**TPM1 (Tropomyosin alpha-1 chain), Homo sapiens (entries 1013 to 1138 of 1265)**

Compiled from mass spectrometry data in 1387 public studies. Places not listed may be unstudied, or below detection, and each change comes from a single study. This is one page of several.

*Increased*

  palbociclib (7 days) vs DMSO, serum-free medium for the last 24 h [human MDA-MB-231 breast cancer cells]: 2.3× (n=3)
  palbociclib (7 days) vs DMSO [serum-free culture medium of human MDA-MB-231 breast cancer cells]: 1.7× (n=3)
  formalin-fixed paraffin-embedded vs fresh frozen preservation [WHO grade I meningioma tumour tissue from patients]: 2.9× (n=8)
  doxycycline-induced EWSR1-FLI1 knockdown vs untreated [human MHH-ES-1 Ewing sarcoma cells with doxycycline-inducible EWSR1-FLI1 shRNA]: 1.6× (n=3)
  PMA (96 h) vs untreated [human MO3.13 oligodendroglial cell line]: quantified only in PMA 96 h (n=3)
  baicalein vs control, both stimulated with TGF-β1 [human MRC-5 lung fibroblast cells]: 2.6× (n=3)
  IGF1 supplementation vs none, day 3 of differentiation [primary human myotubes differentiated in culture from skeletal muscle myoblasts in serum-free medium]: 1.6× (n=4)
  IGF1 supplementation vs none, day 5 of differentiation [primary human myotubes differentiated in culture from skeletal muscle myoblasts in serum-free medium]: 1.7× (n=4)
  day 10 vs day 1 of differentiation, without IGF1 [primary human myotubes differentiated in culture from skeletal muscle myoblasts in serum-free medium]: 1.6× (n=4)
  day 10 vs day 1 of differentiation, with IGF1 [primary human myotubes differentiated in culture from skeletal muscle myoblasts in serum-free medium]: 1.7× (n=4)
  DOT1L inhibitor plus EZH2 inhibitor vs DMSO [human OCI-Ly18 diffuse large B cell lymphoma cells]: quantified only in Combination (n=4)
  BCL2 inhibitor (72 h) vs DMSO [human high-grade serous ovarian cancer cells]: 3.7× (n=3)
  MEK inhibitor (72 h) vs DMSO [human high-grade serous ovarian cancer cells]: 2.1× (n=3)
  wheldone (1 µM, 24 h) vs DMSO [human OVCAR3 ovarian cancer cells]: 1.9× (n=3)
  RMC-7977 (168 h) vs DMSO [human PANC-1 pancreatic cancer cells]: 1.5× (n=3)
  pancreatic ductal adenocarcinoma vs normal [formalin-fixed paraffin-embedded pancreas tissue from people]: 5.1× (n=9)
  500 nM brequinar (7 days) vs DMSO [human PaTu-8902 pancreatic cancer cells]: 1.4× (n=3)
  5 uM brequinar (7 days) vs DMSO [human PaTu-8902 pancreatic cancer cells]: 1.9× (n=3)
  5 uM brequinar (24 h) vs DMSO [human PaTu-8988T pancreatic cancer cells]: 1.4× (n=3)
  signet ring carcinoma cells vs non-cancerous epithelial cells [laser-microdissected cells from formalin-fixed prostate tissue of a patient with signet ring cell carcinoma]: 2.7× (n=3)
  hypoxia (1% O2, 24 h) vs normoxia (20% O2, 24 h) [primary proximal tubular epithelial cells cultured from human kidney]: 1.8× (n=3)
  erythrocytes vs circulating reticulocytes [human erythrocytes isolated from peripheral blood vs human circulating reticulocytes isolated from peripheral blood]: 2× (n=4)
  blood frozen at -80 °C for 21 days vs fresh, ultracentrifuged vesicles [erythrocyte membrane vesicles from human donor erythrocytes, purified by ultracentrifugation on a citrate cushion]: 7.8× (n=3)
  day 3 vs day 0 of neuronal induction, 2D culture [human ReNcell neural stem cells differentiated into neurons]: 2.6× (n=2)
  day 8 vs day 0 of neuronal induction, 2D culture [human ReNcell neural stem cells differentiated into neurons]: 2.5× (n=2)
  day 18 vs day 0 of neuronal induction, 2D culture [human ReNcell neural stem cells differentiated into neurons]: 1.4× (n=2)
  day 3 vs day 0 of neuronal induction, 3D culture [human ReNcell neural stem cells differentiated into neurons]: 1.7× (n=2)
  12 h after enzymatic dissociation vs undissociated monolayer [human induced pluripotent stem cell-derived retinal pigment epithelium monolayers]: 1.3× (n=3)
  48 h after enzymatic dissociation vs undissociated monolayer [human induced pluripotent stem cell-derived retinal pigment epithelium monolayers]: 1.6× (n=3)
  vemurafenib-resistant vs vemurafenib-sensitive parental cells [human RKO colon carcinoma cells]: 1.7× (n=7)
  FT671 vs DMSO, undifferentiated [human SH-SY5Y neuroblastoma cells]: 1.6× (n=3)
  leiomyosarcoma vs undifferentiated pleomorphic sarcoma [formalin-fixed paraffin-embedded soft tissue sarcoma tumours from patients]: 1.9× (n=10)
  BAP1 overexpression vs control, after syncytiotrophoblast differentiation [syncytiotrophoblasts differentiated in culture from human trophoblast stem cells]: 2.3× (n=3)
  2% DMSO vs N2B27 medium without DMSO [human naive pluripotent stem cells differentiated in 2D culture toward trophectoderm]: 2×
  RAD23B siRNA vs non-targeting control siRNA, in etoposide-induced senescent cells [human WI-38 fibroblasts made senescent by etoposide treatment]: 1.9× (n=4)
  aging vs control [human WI-38 fibroblast cells]: 2.8×

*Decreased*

  6 Gy irradiation (48 h) vs untreated, in PBRM1 knockout cells [human 1BR3-hTERT immortalized fibroblasts]: 2× (n=2)
  22Rv1 prostate cancer cells vs benign RWPE-1 cells, both in MEM [human 22Rv1 prostate cancer cells vs human RWPE-1 benign prostate epithelial cells]: 3× (n=3)
  dBET6-resistant vs parental [human A1847 ovarian cancer cells]: 3.7× (n=4)
  thalidomide-degrader-resistant vs parental [human A1847 ovarian cancer cells]: 2.8× (n=4)
  actinomycin D + nutlin-3a vs untreated [human A549 lung carcinoma cells (lysate)]: 3.4× (n=3)
  NS1 G184R vs NS1 G184 virus (dsRNA-binding mutant, F103/M106 background) [human A549 cells]: 1.6× (n=6)
  adrenocortical tumour vs normal adrenal tissue [adrenal gland tissue from children]: 2.9× (n=32)
  Y-39983 ROCK inhibitor (1 µM, 48 h) vs vehicle control [human ARPE-19 retinal pigment epithelial cells]: 2.1× (n=3)
  Crohn's disease affected area vs control [ascending colon biopsies from pediatric patients]: 1.7× (n=32)
  Crohn's disease affected area vs non-affected area [ascending colon biopsies from pediatric patients]: 1.9× (n=32)
  SARS-CoV-2 infection vs mock [primary human brain astrocytes cultured from healthy cortical tissue]: 2.3× (n=3)
  HIV-1 and SARS-CoV-2 co-infection vs mock [primary human brain astrocytes cultured from healthy cortical tissue]: 2.3× (n=3)
  EBV infection (2 days) vs uninfected [primary B cells isolated from human peripheral blood and cultured]: 1.6× (n=3)
  EBV infection (4 days) vs uninfected [primary B cells isolated from human peripheral blood and cultured]: 1.7× (n=3)
  EBV infection (7 days) vs uninfected [primary B cells isolated from human peripheral blood and cultured]: 1.6× (n=3)
  EBV infection (14 days) vs uninfected [primary B cells isolated from human peripheral blood and cultured]: 1.7× (n=3)
  EBV infection (28 days) vs uninfected [primary B cells isolated from human peripheral blood and cultured]: 1.7× (n=3)
  7 days storage vs immediate processing, citrate tube [large extracellular vesicles isolated from blood plasma of healthy adults]: 12× (n=3)
  adipogenic differentiation (14 days) vs undifferentiated [human bone marrow-derived mesenchymal stromal cells expanded in culture]: 2.7× (n=5)
  triple-negative breast tumor vs matched adjacent non-tumor tissue [surgically resected breast tissue from patients with triple-negative breast cancer]: 1.5× (n=9)
  ERRα shRNA knockdown vs control shRNA [human Caki-1 clear cell renal carcinoma cells]: 1.5× (n=3)
  SARS-CoV-2 infection (24 h) vs mock [human Calu-3 cells]: 1.3× (n=3)
  complicated lesion vs atheromatous plaque [human carotid artery tissue]: 8.4× (n=5)
  day 25 vs day 0 of differentiation [human cerebral organoids derived from stem cells]: 1.9× (n=4)
  day 43 vs day 0 of differentiation [human cerebral organoids derived from stem cells]: 2.5× (n=4)
  day 70 vs day 0 of differentiation [human cerebral organoids derived from stem cells]: 2.6× (n=4)
  day 120 vs day 0 of differentiation [human cerebral organoids derived from stem cells]: 2.6× (n=4)
  colon tumour vs non-tumour mucosa [extracellular vesicles isolated from the interstitium of human colon tissue]: 6.6× (n=10)
  primary colorectal cancer tumour vs normal colon tissue [formalin-fixed paraffin-embedded tissue from colorectal cancer patients]: 2.4× (n=16)
  colorectal cancer tumor vs adjacent normal tissue [colon tissue from colorectal cancer patients]: 1.6× (n=45)
  neurons vs neural progenitor cells [cortical neurons differentiated from human induced pluripotent stem cells vs neural progenitor cells differentiated from human induced pluripotent stem cells]: 9.9× (n=6)
  cortical organoids (IDMA medium) vs undifferentiated iPSCs [10-week cortical organoids differentiated from human induced pluripotent stem cells vs human induced pluripotent stem cells (UCLiOO017-A-1 line)]: 15× (n=3)
  cortical organoids (BrainPhys medium) vs undifferentiated iPSCs [10-week cortical organoids differentiated from human induced pluripotent stem cells vs human induced pluripotent stem cells (UCLiOO017-A-1 line)]: 63× (n=3)
  Torin plus ATR inhibitor vs Torin alone [cultured human cells (FamB set)]: 1.4× (n=4)
  STM METTL3 inhibitor vs DMSO [secreted proteins in conditioned medium of cultured human cells]: 1.9× (n=4)
  conversion into adipocyte-like cells vs non-converted fibroblasts [normal human dermal fibroblasts cultured in vitro]: 3.4× (n=6)
  14 days of differentiation (PBS) vs undifferentiated [human neural stem cells differentiated in culture for 14 days vs human neural stem cells in culture]: 2.3× (n=3)
  30 days of differentiation vs undifferentiated stem cells [human neocortex-derived neuroepithelial stem cell cultures]: 8.4× (n=3)
  60 days of differentiation vs undifferentiated stem cells [human neocortex-derived neuroepithelial stem cell cultures]: 13× (n=3)
  90 days of differentiation vs undifferentiated stem cells [human neocortex-derived neuroepithelial stem cell cultures]: 16× (n=3)
  120 days of differentiation vs undifferentiated stem cells [human neocortex-derived neuroepithelial stem cell cultures]: 19× (n=2)
  rosiglitazone vs solvent control [adipocytes differentiated in culture from stromal vascular fraction cells of human subcutaneous adipose tissue]: 2.9× (n=7)
  doxycycline-induced EWSR1-FLI1 knockdown vs untreated [human EW-7 Ewing sarcoma cells with doxycycline-inducible EWSR1-FLI1 shRNA]: 1.6× (n=3)
  HSV-1 infection 36 h vs 0 h [human gingival fibroblasts cultured in vitro]: 1.8× (n=3)
  HSV-1 infection 48 h vs 0 h [human gingival fibroblasts cultured in vitro]: 1.9× (n=3)
  HSV-1 infection 72 h vs 0 h [human gingival fibroblasts cultured in vitro]: 2.8× (n=3)
  filaggrin shRNA knockdown vs scrambled shRNA control [human HaCaT keratinocyte cells transduced with lentiviral shRNA]: 2.6× (n=4)
  V8 protease (24 h) vs vehicle control [culture medium of human HaCaT keratinocytes]: 3.7× (n=5)
  MG132 vs DMSO in cysteine-free medium [human HEK293T cells]: 1.5× (n=4)
  HNF4A DNA-binding domain deletion vs wild type, at day 9 [hepatic progenitor cells (day 9 of differentiation) derived from human embryonic stem cells]: 1.6× (n=4)
  HNF4A SUMO consensus motif mutant (K365R, D367A) vs wild type, at day 9 [hepatic progenitor cells (day 9 of differentiation) derived from human embryonic stem cells]: 1.9× (n=4)
  elafibranor (5x Cmax, 7 days) vs DMSO vehicle [3D spheroids of primary human hepatocytes]: 2× (n=5)
  HCMV infection (48 h) vs mock, in wild-type cells [human HFF-1 foreskin fibroblasts]: 2.3× (n=4)
  HCMV infection (72 h) vs mock, in wild-type cells [human HFF-1 foreskin fibroblasts]: 4.1× (n=4)
  HCMV infection (48 h) vs mock, in ZAP knockout cells [human HFF-1 foreskin fibroblasts]: 3.6× (n=4)
  HCMV infection (72 h) vs mock, in ZAP knockout cells [human HFF-1 foreskin fibroblasts]: 4.9× (n=4)
  monkeypox virus infection (12 h) vs mock infection (12 h) [human HFF-1 foreskin fibroblast cells]: 2.3× (n=5)
  monkeypox virus infection (24 h) vs mock infection (24 h) [human HFF-1 foreskin fibroblast cells]: 3× (n=5)
  narciclasine (24 h) vs DMSO [human HMC3 microglial cells]: 1.5× (n=3)
  Torin2 (24 h) vs DMSO [human HMC3 microglial cells]: 2.7× (n=3)
  MERS-CoV infection (24 h) vs mock [human Huh7 hepatoma cells]: 1.4× (n=3)
  replicative senescent vs proliferative [NP-40-insoluble fraction of human IMR90 lung fibroblasts]: 2.3× (n=4)
  serum starvation (0.01% FBS, 1 day) vs complete medium [proliferative early-passage human IMR90 lung fibroblasts]: 1.7× (n=3)
  hydrogen peroxide (2 h, lysed 24 h later) vs untreated [proliferative early-passage human IMR90 lung fibroblasts]: 2.4× (n=3)
  Ngn2-induced neurons (18 days) vs hiPSCs [human hiPSC-derived Ngn2-induced neurons vs human hiPSCs]: 8.2× (n=2)
  day 1 vs day 0 of neuronal differentiation [H9 human embryonic stem cells differentiating into induced neurons by NGN2 induction]: 1.5× (n=2)
  day 2 vs day 0 of neuronal differentiation [H9 human embryonic stem cells differentiating into induced neurons by NGN2 induction]: 4.9× (n=2)
  day 4 vs day 0 of neuronal differentiation [H9 human embryonic stem cells differentiating into induced neurons by NGN2 induction]: 12× (n=2)
  day 6 vs day 0 of neuronal differentiation [H9 human embryonic stem cells differentiating into induced neurons by NGN2 induction]: 16× (n=2); this study has 3 more such comparisons
  9 days of differentiation vs undifferentiated iPSCs [human iPSC-derived NGN2-induced glial-free excitatory neurons (igNeurons) differentiated from iPSCs]: 5× (n=3)
  day 40 neurons vs undifferentiated iPSCs [human iPSC-derived NGN2-induced glial-free excitatory neurons (igNeurons) differentiated from iPSCs]: 1.6× (n=3)
  day 7 of neuronal induction vs undifferentiated iPSCs [human iPSC-derived cells carrying doxycycline-inducible NGN2, cultured feeder-free]: 3.5× (n=3)
  day 14 of neuronal induction vs undifferentiated iPSCs [human iPSC-derived cells carrying doxycycline-inducible NGN2, cultured feeder-free]: 3.3× (n=3)
  aneurysm tissue without thrombus vs control aorta [infrarenal abdominal aorta tissue from human adults]: 4.2× (n=5)
  day 3 of neuronal differentiation vs undifferentiated iPSCs [human KOLF2.1J iPSCs differentiated into neurons in culture]: 2.5× (n=5)
  day 7 of neuronal differentiation vs undifferentiated iPSCs [human KOLF2.1J iPSCs differentiated into neurons in culture]: 3.7× (n=5)
  day 10 of neuronal differentiation vs undifferentiated iPSCs [human KOLF2.1J iPSCs differentiated into neurons in culture]: 2.9× (n=5)
  day 14 of neuronal differentiation vs undifferentiated iPSCs [human KOLF2.1J iPSCs differentiated into neurons in culture]: 3.7× (n=5); this study has 2 more such comparisons
  day 3 vs day 0 of doxycycline-induced NGN3 differentiation [human NGN3-inducible iPSC-derived neurons (NGN3m line) differentiated in culture]: 1.6× (n=3)
  day 4 of differentiation vs day 0 iPSCs [human Ff-I01 iPSCs differentiated into hepatocyte-like cells in 2D culture]: 1.8× (n=2)
  pitavastatin (24 h) vs DMSO, in BRAF-inhibitor resistant cells [human K029A melanoma cells]: 1.7× (n=3)
  ATP6V1E1 knockdown vs non-targeting control [lysosomes isolated by Lyso-IP from human K562 CRISPRi cells (total lysosomal extract)]: 3.3× (n=3)
  50 µM forskolin (24 h) vs ethanol solvent control [human KGN granulosa tumor cells]: 1.9× (n=3)
  chromophobe renal cell carcinoma tumour vs adjacent healthy kidney tissue [adjacent non-tumour kidney tissue from patients with chromophobe renal cell carcinoma]: 1.9× (n=10)
  differentiation day 1 (24 h) vs proliferating myoblasts (day -1) [immortalized human KM155C25 skeletal muscle satellite cells]: 1.4× (n=3)
  RUNX1 depletion vs control [RNA-crosslinked protein interphase (OOPS) from human KU812 cells]: 1.5× (n=3)
  hepatocellular carcinoma vs intrahepatic cholangiocarcinoma on normal liver [fresh-frozen tumour tissue from patients with liver or bile duct cancers]: 4.4× (n=6)
  LNCaP prostate cancer cells vs benign RWPE-1 cells, both in MEM [human LNCaP prostate cancer cells vs human RWPE-1 benign prostate epithelial cells]: 2.4× (n=3)
  day 15 of differentiation vs day 0, wild type [human LUHMES cells differentiated towards neurons in culture]: 2× (n=3)
  co-culture with neural progenitor cells vs spheroids alone [human MCF-7 breast cancer cells FACS-sorted from 3D spheroids]: 1.6× (n=4)